Staphylococcus aureus SAOUHSC_01732 Iron-sulfur cluster regulator IscR

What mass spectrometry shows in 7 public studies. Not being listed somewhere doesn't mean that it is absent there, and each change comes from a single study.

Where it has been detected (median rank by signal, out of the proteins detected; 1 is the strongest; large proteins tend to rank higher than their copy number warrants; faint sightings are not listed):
* cultured cells: #410 of 1500 (6 studies, 210 to 630)

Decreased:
* Staphylococcus aureus USA300 JE2 strains grown in Mueller-Hinton broth; monensin-resistant mutant 2 vs susceptible parent strain: 1.3x (n=2)
* Staphylococcus aureus USA300 JE2 strains grown in Mueller-Hinton broth; monensin-resistant mutant 3 vs susceptible parent strain: 1.4x (n=2)
* Staphylococcus aureus USA300 JE2 strains grown in Mueller-Hinton broth; monensin-resistant mutant 4 vs susceptible parent strain: 1.4x (n=2)